== Saccharomyces cerevisiae MRPS9 (Small ribosomal subunit protein uS9m) [P38120] ==

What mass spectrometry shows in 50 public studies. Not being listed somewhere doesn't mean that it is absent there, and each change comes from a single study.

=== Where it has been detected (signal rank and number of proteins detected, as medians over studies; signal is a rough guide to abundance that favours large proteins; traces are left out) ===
cultured cells: rank 1700 of 3600 (40 studies, middle half 1300 to 2100)
colonies: rank 1500 of 2500 (1 study)

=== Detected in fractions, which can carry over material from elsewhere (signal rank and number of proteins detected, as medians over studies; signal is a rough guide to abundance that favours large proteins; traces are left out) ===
cultured cells, mitochondria: rank 270 of 2000 (6 studies, 150 to 480)
cultured cells, 3,000 g pellet: rank 820 of 3900 (1 study)
cultured cells, 1,000 g pellet: rank 840 of 3900 (1 study)

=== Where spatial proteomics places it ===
mitochondrion: yeast cells

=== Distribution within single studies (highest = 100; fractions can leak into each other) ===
fractions of cultured cells: 3,000 g pellet 100, 1,000 g pellet 86, 6,000 g pellet 28

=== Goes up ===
ethanol vs glucose as carbon source, wild type, in Saccharomyces cerevisiae cells: 2.7× (n=4)
oleate vs glucose as carbon source, in whole cells of Saccharomyces cerevisiae strain BY4741: 1.5× (n=4)

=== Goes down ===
10 h vs 0 h in sporulation medium, in diploid SK1 budding yeast cells: 1.6× (n=3)
37 °C vs 23 °C in wild type, in mitochondria isolated from Saccharomyces cerevisiae YPH499 cells: 1.9× (n=4)

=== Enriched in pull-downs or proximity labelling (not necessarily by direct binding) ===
HA-PUB1 WT pull-down vs background control pull-down, in anti-HA pull-downs from Saccharomyces cerevisiae cell lysates: 40× (n=5)
Prp43-TAP pull-down vs untagged control pull-down, in TAP pull-downs from Saccharomyces cerevisiae BY4741 cells grown in YPD: 6.1× (n=4)
FLAG-tagged Jlp2 pull-down vs HA-tagged Jlp2 control, in anti-FLAG pull-downs from Saccharomyces cerevisiae cells: 14× (n=4)
Phb2-FLAG pull-down vs untagged wild-type control, LDS elution, in anti-FLAG pull-downs from lysed mitochondria of Saccharomyces cerevisiae: 4.6× (n=3)